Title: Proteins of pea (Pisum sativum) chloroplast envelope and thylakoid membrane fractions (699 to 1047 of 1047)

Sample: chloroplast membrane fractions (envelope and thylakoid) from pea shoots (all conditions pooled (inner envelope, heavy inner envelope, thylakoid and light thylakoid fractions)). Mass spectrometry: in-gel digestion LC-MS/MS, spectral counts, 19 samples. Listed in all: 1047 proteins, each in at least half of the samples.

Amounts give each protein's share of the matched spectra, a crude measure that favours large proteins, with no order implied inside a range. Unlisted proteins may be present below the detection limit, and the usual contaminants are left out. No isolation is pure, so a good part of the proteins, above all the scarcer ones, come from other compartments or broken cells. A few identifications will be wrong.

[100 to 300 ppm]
ARGF, Ornithine carbamoyltransferase, chloroplastic
clpP, ATP-dependent Clp protease proteolytic subunit
KIW84_010044, Sodium/metabolite cotransporter bass1
KIW84_010389, Transmembrane protein
KIW84_010593, Leucine aminopeptidase 1
KIW84_010786, Uncharacterized protein
KIW84_011206, Phosphotransferase
KIW84_011662, Uncharacterized protein
KIW84_012045, HMA domain-containing protein
KIW84_012175, Cytochrome c domain-containing protein
KIW84_012691, Septum site-determining protein minD chloroplastic
KIW84_013723, Strictosidine synthase conserved region domain-containing protein
KIW84_013864, Lycopene epsilon cyclase
KIW84_014159, ATP-dependent zinc metalloprotease FTSH 2
KIW84_014242, mTERF protein
KIW84_014756, Pentatricopeptide repeat-containing protein
KIW84_014837, Plastid lipid-associated protein/fibrillin conserved domain-containing protein
KIW84_014981, indole-3-glycerol-phosphate synthase
KIW84_014985, Protein abci12
KIW84_015098, Uncharacterized protein
KIW84_015154, Serine hydroxymethyltransferase
KIW84_015578, Multiple organellar RNA editing factor 9
KIW84_015875, ATP phosphoribosyltransferase
KIW84_015913, Ras- protein RABA2a
KIW84_020424, Peroxisomal and mitochondrial division factor 2-like
KIW84_020528, Mitochondrial fission 1 protein
KIW84_020585, dihydropyrimidinase
KIW84_020900, Mitochondrial 3'-tRNA processing endonuclease Trz2
KIW84_021909, Anion transporter 4
KIW84_023422, Protein COFACTOR ASSEMBLY OF COMPLEX C SUBUNIT B ccb4
KIW84_023451, Small multi-drug export
KIW84_023628, Single-stranded DNA-binding protein why1
KIW84_023629, Uncharacterized protein
KIW84_023750, Uncharacterized protein
KIW84_023866, Cytochrome b5 heme-binding domain-containing protein
KIW84_024015, Inactive shikimate kinase like 2
KIW84_024099, DUF1995 domain-containing protein
KIW84_024188, Uncharacterized protein
KIW84_024406, Vitamin K epoxide reductase domain-containing protein
KIW84_025246, Uncharacterized protein
KIW84_025278, Sodium/metabolite cotransporter bass5
KIW84_030058, Cyanobacterial aminoacyl-tRNA synthetase CAAD domain-containing protein
KIW84_030066, Pyruvate dehydrogenase E1 component subunit alpha
KIW84_030702, 4Fe-4S ferredoxin-type domain-containing protein
KIW84_030751, mTERF protein
KIW84_030866, Beta-galactosidase
KIW84_031001, HMA domain-containing protein
KIW84_031039, Peptide chain release factor apg3
KIW84_031560, CTPxI
KIW84_031585, Thioredoxin domain-containing protein
KIW84_031595, histidine--tRNA ligase
KIW84_031725, Uncharacterized protein
KIW84_031801, Ras- protein RABE1a
KIW84_032157, Uncharacterized protein
KIW84_032378, Uncharacterized protein
KIW84_032485, Uncharacterized protein
KIW84_033120, quinol--cytochrome-c reductase
KIW84_033132, Light-regulated protein
KIW84_033847, Ethanolamine-phosphate cytidylyltransferase
KIW84_033875, Cis-prenyltransferase
KIW84_034206, Protein root UVB sensitive 5
KIW84_034254, Uncharacterized protein
KIW84_034414, Uncharacterized protein
KIW84_034511, Transmembrane protein
KIW84_034573, Uncharacterized protein
KIW84_034991, Protein ACTIVITY OF BC1 COMPLEX KINASE 3
KIW84_035182, Methyltransferase type 11 domain-containing protein
KIW84_035566, 70-kilodalton heat shock protein
KIW84_036227, Protein ABA DEFICIENT 4
KIW84_036279, Transaldolase
KIW84_040022, Protein root UVB sensitive 6
KIW84_040043, Riboflavin synthase
KIW84_040311, DUF7887 domain-containing protein
KIW84_040359, Uncharacterized protein
KIW84_040450, Hypoxanthine-guanine phosphoribosyltransferase
KIW84_040625, Stress-response A/B barrel domain-containing protein
KIW84_040967, Uncharacterized protein
KIW84_041225, H(+)-exporting diphosphatase
KIW84_041834, 1-deoxy-D-xylulose-5-phosphate reductoisomerase
KIW84_041872, CRAL-TRIO domain-containing protein
KIW84_042131, ATP-dependent Clp protease proteolytic subunit
KIW84_042400, Smr domain-containing protein
KIW84_043374, Lycopene beta-cyclase
KIW84_043673, DUF220 domain-containing protein
KIW84_043986, CAAX prenyl protease 2/Lysostaphin resistance protein A-like domain-containing protein
KIW84_044602, Integrase zinc-binding domain-containing protein
KIW84_044942, carotenoid 9,10-dioxygenase
KIW84_045338, Uncharacterized protein
KIW84_045466, Embryo defective 1703
KIW84_045737, Germin-like protein
KIW84_045781, NAD(P)-binding domain-containing protein
KIW84_045972, Glucose-6-phosphate 1-dehydrogenase
KIW84_046189, AB hydrolase-1 domain-containing protein
KIW84_046253, Uncharacterized protein
KIW84_046320, Uncharacterized protein
KIW84_046496, DM2 domain-containing protein
KIW84_050017, Probable alanine--tRNA ligase, chloroplastic
KIW84_050139, Dehydrin
KIW84_050327, Uncharacterized protein
KIW84_050386, Methyltransferase
KIW84_050521, Bifunctional nuclease 1
KIW84_050712, peptidyl-tRNA hydrolase
KIW84_051205, DUF7880 domain-containing protein
KIW84_051629, Protein clt2
KIW84_052006, NAD(P)H-quinone oxidoreductase subunit O, chloroplastic
KIW84_052040, Carbamoyl phosphate synthase small chain, chloroplastic
KIW84_052150, GATA-type transcription activator N-terminal domain-containing protein
KIW84_052247, Ribosome-binding factor psrp1
KIW84_052304, Cytochrome b5 isoform E
KIW84_052307, AAA+ ATPase domain-containing protein
KIW84_052310, AAA+ ATPase domain-containing protein
KIW84_052355, protein-serine/threonine phosphatase
KIW84_053043, threonine--tRNA ligase
KIW84_053073, Cardiolipin synthase N-terminal domain-containing protein
KIW84_053241, Phosphatidylglycerophosphatase
KIW84_053281, superoxide dismutase
KIW84_053522, NADH dehydrogenase [ubiquinone] iron-sulfur protein 1, mitochondrial
KIW84_053544, THIF-type NAD/FAD binding fold domain-containing protein
KIW84_054056, Protein PLASTID TRANSCRIPTIONALLY ACTIVE 10
KIW84_054080, Uncharacterized protein
KIW84_054141, PsbQ-like protein 3, chloroplastic
KIW84_054178, NAD(P)H-quinone oxidoreductase subunit N, chloroplastic
KIW84_054312, phosphatidate cytidylyltransferase
KIW84_054374, Protein phosphatase
KIW84_054515, Peptidyl-prolyl cis-trans isomerase
KIW84_054562, Sodium-dependent phosphate transport protein 1
KIW84_054677, peptidylprolyl isomerase
KIW84_054683, Uncharacterized protein
KIW84_055101, Uncharacterized protein
KIW84_055405, 15-cis-phytoene synthase
KIW84_055528, Photosynthetic NDH subunit of subcomplex B 4, chloroplastic
KIW84_055830, Protein TAB2 chloroplastic
KIW84_056171, Protein TRIGALACTOSYLDIACYLGLYCEROL 1
KIW84_056537, Protein vte6
KIW84_056708, MORF/ORRM1/DAG-like MORF domain-containing protein
KIW84_056715, Holliday junction resolvase moc1
KIW84_057397, Beta-amylase
KIW84_057457, Protein THYLAKOID FORMATION 1
KIW84_058050, Glyoxylate/succinic semialdehyde reductase 2
KIW84_058357, 3-isopropylmalate dehydrogenase
KIW84_060781, Protein kinase domain-containing protein
KIW84_060801, Adenine nucleotide transporter bt1
KIW84_060839, Translocation and assembly module TamB C-terminal domain-containing protein
KIW84_060889, Protein ACTIVITY OF BC1 COMPLEX KINASE 1
KIW84_061168, Aldehyde dehydrogenase
KIW84_061258, Peroxygenase 5
KIW84_061756, NAD-dependent epimerase/dehydratase domain-containing protein
KIW84_061846, Protein SLOW GREEN 1, chloroplastic
KIW84_062087, Neuronal calcium sensor 1
KIW84_062254, DUF7148 domain-containing protein
KIW84_062478, DUF155 domain-containing protein
KIW84_063013, Embryo defective 1273
KIW84_063217, DNA-binding protein SMUBP-2
KIW84_063336, Multiple organellar RNA editing factor 2
KIW84_063459, 3-isopropylmalate dehydratase large subunit
KIW84_063530, AB hydrolase-1 domain-containing protein
KIW84_063575, 30S ribosomal protein S16
KIW84_063695, Thioredoxin domain-containing protein
KIW84_063823, SAP domain-containing protein
KIW84_063868, Uncharacterized protein
KIW84_064050, DUF1995 domain-containing protein
KIW84_064100, Uncharacterized protein
KIW84_064718, Cytochrome c-553
KIW84_065128, S1 motif domain-containing protein
KIW84_065177, Thioredoxin domain-containing protein
KIW84_065398, Membrane steroid-binding protein 1
KIW84_065625, Uncharacterized protein
KIW84_065747, Tubulin alpha-6 chain
KIW84_065976, Fructose-bisphosphate aldolase
KIW84_066254, Protein CHAPERONE-LIKE PROTEIN OF POR1, chloroplastic
KIW84_070442, Lactoylglutathione lyase
KIW84_070608, ABC transporter I member 6
KIW84_070690, 40S ribosomal protein S6
KIW84_070706, Uncharacterized protein
KIW84_070720, Pentatricopeptide repeat-containing protein
KIW84_071016, Acyl carrier protein
KIW84_071400, Protein ACTIVITY OF BC1 COMPLEX KINASE 8
KIW84_071706, 16S rRNA processing protein RimM
KIW84_071919, Acyl-activating enzyme 16
KIW84_071989, Lipoxygenase
KIW84_072495, Nuclease associated modular domain-containing protein
KIW84_073101, Acyl-[acyl-carrier-protein] desaturase
KIW84_073122, 5'-3' exonuclease domain-containing protein
KIW84_073526, Uncharacterized protein
KIW84_074015, Enoyl-[acyl-carrier-protein] reductase
KIW84_074231, Uncharacterized protein
KIW84_074332, Dolichyl-diphosphooligosaccharide--protein glycosyltransferase 48 kDa subunit
KIW84_074402, Water stress and hypersensitive response domain-containing protein
KIW84_074404, F1F0-ATPase inhibitor protein
KIW84_074641, DUF7895 domain-containing protein
KIW84_074705, N-acetyltransferase domain-containing protein
KIW84_074774, Protein LOW PSII ACCUMULATION 2, chloroplastic
KIW84_075608, peptidylprolyl isomerase
KIW84_076178, J domain-containing protein
KIW84_076528, NAD(P)-binding domain-containing protein
KIW84_076627, NusG-like N-terminal domain-containing protein
KIW84_076661, Uncharacterized protein
KIW84_076769, Ferritin
KIW84_076861, V-type proton ATPase catalytic subunit A
KIW84_076936, Methyltransferase type 11 domain-containing protein
KIW84_077062, 3-isopropylmalate dehydratase
ndhA, NAD(P)H-quinone oxidoreductase subunit 1, chloroplastic
OM14, Outer envelope membrane protein
P31022, Ras-related protein Rab7
P34899, Serine hydroxymethyltransferase, mitochondrial
PIP2-2, Aquaporin PIP2-7
psaA, Photosystem I P700 chlorophyll a apoprotein A1
psbB, Photosystem II CP47 reaction center protein
PSRP5, Large ribosomal subunit protein cL37
Q41011, Elongation factor 1-alpha
rpl32, Large ribosomal subunit protein bL32c
rpoC1, DNA-directed RNA polymerase subunit beta'
rps11, Small ribosomal subunit protein uS11c
RPS17, Small ribosomal subunit protein uS17c
rps4, Small ribosomal subunit protein uS4c
THI1, Thiamine thiazole synthase, chloroplastic

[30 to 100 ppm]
KIW84_010063, Chalcone-flavonone isomerase family protein
KIW84_010165, Uncharacterized protein
KIW84_010368, RNA helicase
KIW84_010617, Inositol-1-monophosphatase
KIW84_011273, Methyltransferase type 11 domain-containing protein
KIW84_011276, Thioredoxin domain-containing protein
KIW84_011804, DUF3598 domain-containing protein
KIW84_012038, Ferredoxin-thioredoxin reductase catalytic chain, chloroplastic
KIW84_012380, Protein NDH-DEPENDENT CYCLIC ELECTRON FLOW 5
KIW84_012627, Ras-related protein Rab7
KIW84_012683, Membrane protein YjcL
KIW84_012783, Tic22-like family protein
KIW84_013222, Protein COFACTOR ASSEMBLY OF COMPLEX C SUBUNIT B ccb2
KIW84_013438, RRM domain-containing protein
KIW84_013866, Uncharacterized protein
KIW84_014233, Plasma membrane-associated cation-binding protein 1
KIW84_014820, Mitochondrial pyruvate carrier
KIW84_015404, Uncharacterized protein
KIW84_020318, Transmembrane protein
KIW84_020459, Uncharacterized protein
KIW84_021167, Signal peptidase complex subunit 2
KIW84_021765, Glycosylated integral ER membrane protein
KIW84_022009, Glycerol-3-phosphate dehydrogenase
KIW84_022871, Methionine aminopeptidase
KIW84_023162, ADP-ribosylation factor
KIW84_024451, diaminopimelate decarboxylase
KIW84_024927, CBS domain-containing protein cbsx1
KIW84_025079, CAAX prenyl protease 2/Lysostaphin resistance protein A-like domain-containing protein
KIW84_025091, Protein ABCI7, chloroplastic
KIW84_025396, V-type proton ATPase subunit E1
KIW84_025464, Acyl-activating enzyme 1
KIW84_025577, Serine/threonine-protein kinase stn8
KIW84_030314, FAD/NAD(P)-binding oxidoreductase family protein
KIW84_031335, Cell division protein FtsZ 2-1
KIW84_032082, HR-like lesion-inducer
KIW84_032151, Uncharacterized protein
KIW84_033081, Uncharacterized protein
KIW84_033159, Translocon-associated protein subunit beta
KIW84_033446, Monothiol glutaredoxin-S14
KIW84_033489, Sphingoid long-chain bases kinase 2
KIW84_033597, ATG8-interacting protein 1
KIW84_033723, Peroxisomal biogenesis factor
KIW84_033796, 4-hydroxy-tetrahydrodipicolinate synthase
KIW84_034826, acetylornithine transaminase
KIW84_035883, Ras- protein RABA5d
KIW84_036225, AB hydrolase-1 domain-containing protein
KIW84_040517, L-dopachrome isomerase
KIW84_041051, Acyl carrier protein
KIW84_041240, AIG1-type G domain-containing protein
KIW84_041558, Uncharacterized protein
KIW84_042379, Ras- protein RABH1b
KIW84_042735, 4-hydroxy-tetrahydrodipicolinate reductase
KIW84_042780, Geranylgeranyl diphosphate synthase
KIW84_043425, Uncharacterized protein
KIW84_043648, Aspartic peptidase DDI1-type domain-containing protein
KIW84_044152, DNA repair protein recA homolog 1, chloroplastic
KIW84_044215, Peptide-methionine (R)-S-oxide reductase
KIW84_044609, Sulfhydryl oxidase
KIW84_046215, Glutamate--tRNA ligase, chloroplastic/mitochondrial
KIW84_050071, AIG1-type G domain-containing protein
KIW84_050079, Translocon-associated protein subunit alpha
KIW84_050488, Lon N-terminal domain-containing protein
KIW84_050530, Gamma carbonic anhydrase 2
KIW84_051893, CBS domain-containing protein cbscbspb3
KIW84_053072, SET domain-containing protein
KIW84_053385, anthranilate phosphoribosyltransferase
KIW84_054443, Uncharacterized protein
KIW84_054973, Heat shock 70 kDa protein 16
KIW84_055046, GABA/polyamine transporter
KIW84_056706, Protein DJ-1 B
KIW84_056821, Thioredoxin domain-containing protein
KIW84_056913, Uncharacterized protein
KIW84_056921, Peptidase S54 rhomboid domain-containing protein
KIW84_057058, GTP-binding protein
KIW84_057173, Uncharacterized protein
KIW84_057702, Protein disulfide-isomerase
KIW84_057884, Transmembrane protein
KIW84_058005, Uncharacterized protein
KIW84_058251, Uncharacterized protein
KIW84_060571, Uncharacterized protein
KIW84_060807, Cytochrome b-c1 complex subunit 7
KIW84_061009, Rab-GAP TBC domain-containing protein
KIW84_061833, glutamate N-acetyltransferase
KIW84_061880, Thylakoid membrane protein TERC, chloroplastic
KIW84_062167, peptidylprolyl isomerase
KIW84_063108, Peroxisomal nicotinamide adenine dinucleotide carrier
KIW84_063535, (S)-ureidoglycine aminohydrolase cupin domain-containing protein
KIW84_063558, ADP-ribosylation factor-like protein 5
KIW84_064278, Coenzyme Q-binding protein COQ10 START domain-containing protein
KIW84_064394, Beta-carotene isomerase D27-like C-terminal domain-containing protein
KIW84_064611, RING-type E3 ubiquitin transferase
KIW84_064664, NTF2-like domain-containing protein
KIW84_064728, phytol kinase
KIW84_064972, Chorismate synthase
KIW84_065313, Membrane protein YjcL
KIW84_065390, Remorin
KIW84_065528, GOLD domain-containing protein
KIW84_066294, Thioredoxin domain-containing protein
KIW84_070403, Uncharacterized protein
KIW84_070554, Zinc protease PQQL-like
KIW84_070559, Mitochondrial ATP synthase subunit G protein
KIW84_070820, monodehydroascorbate reductase (NADH)
KIW84_071049, Calnexin homolog
KIW84_071256, Uncharacterized protein
KIW84_071343, Protein CHLORORESPIRATORY REDUCTION 6
KIW84_071368, VDE lipocalin domain-containing protein
KIW84_071827, DUF676 domain-containing protein
KIW84_072245, 6,7-dimethyl-8-ribityllumazine synthase
KIW84_072934, Smr domain-containing protein
KIW84_073000, Polyubiquitin
KIW84_073343, 14 kDa zinc-binding protein
KIW84_073448, AB hydrolase-1 domain-containing protein
KIW84_073782, ADP/ATP translocase
KIW84_074055, Peptidyl-prolyl cis-trans isomerase
KIW84_074082, Chromo domain-containing protein
KIW84_074160, amidophosphoribosyltransferase
KIW84_074274, RRM domain-containing protein
KIW84_074475, acid phosphatase
KIW84_074752, Uncharacterized protein
KIW84_074848, Photosystem II 5 kDa protein, chloroplastic
KIW84_075003, Maltose excess protein 1
KIW84_075080, Peroxisomal membrane protein PMP30B
KIW84_075213, Embryo defective
KIW84_075813, Tetrapyrrole-binding protein
KIW84_076172, Uncharacterized protein
KIW84_076631, SOUL heme-binding family protein
KIW84_076692, Bifunctional monothiol glutaredoxin-S16
KIW84_076869, Mitochondrial adenine nucleotide transporter BTL1
KIW84_076940, ACT domain-containing protein ACR
KIW84_077021, PIFI-like Ig-like domain-containing protein
RBCMT, Ribulose-1,5 bisphosphate carboxylase/oxygenase large subunit N-methyltransferase, chloroplastic
rps8, Small ribosomal subunit protein uS8c
SPP, Stromal processing peptidase, chloroplastic